SGPP – Haloacid dehalogenase-like hydrolase domain-containing protein Sgpp, Arabidopsis thaliana

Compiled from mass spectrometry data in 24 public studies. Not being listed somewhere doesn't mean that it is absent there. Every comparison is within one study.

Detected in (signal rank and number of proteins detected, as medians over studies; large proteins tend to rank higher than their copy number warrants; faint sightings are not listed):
- root	#1900 of 7600 (3 studies, 1800 to 2300)
- cultured cells	#1400 of 3500 (3 studies, 120 to 3200)
- cell suspension culture	#1800 of 4800 (1 study)
- whole plant	#2400 of 6500 (3 studies, 1900 to 3300)
- leaf	#1700 of 3200 (5 studies, 980 to 2400)
- seedling	#2800 of 4900 (7 studies, 2400 to 3200)

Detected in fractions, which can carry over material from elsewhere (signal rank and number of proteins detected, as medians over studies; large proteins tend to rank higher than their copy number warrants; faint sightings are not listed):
- cell suspension culture, soluble fraction	#1100 of 6000 (1 study)

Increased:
- 96 h white light vs 0 h (etiolated) [whole seedlings of Arabidopsis thaliana Col-0 grown 3 days in the dark]: 3.7-fold (n=3)
- 150 mM NaCl for 2 days vs untreated, in Col-0 [seedlings of Arabidopsis thaliana Col-0]: 1.7-fold (n=3)
- nitrogen starvation vs control with nitrogen [Arabidopsis thaliana Col-0 plants]: 2.6-fold (n=4)
- nitrogen starvation vs control with nitrogen, in atg5 knockout [Arabidopsis thaliana plants]: 3.9-fold (n=4)
- nitrogen starvation vs control with nitrogen, in atg7 knockout [Arabidopsis thaliana plants]: 5.3-fold (n=4)
- nitrogen starvation vs control with nitrogen, in atg8 nine-gene mutant [Arabidopsis thaliana plants]: 3.4-fold (n=4)

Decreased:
- phosphate vs phosphate-starved [Arabidopsis thaliana suspension cell cultures]: 2.5-fold (n=4)
- phosphite vs phosphate-starved [Arabidopsis thaliana suspension cell cultures]: 1.6-fold (n=4)
- phosphate vs phosphite [Arabidopsis thaliana suspension cell cultures]: 1.5-fold (n=4)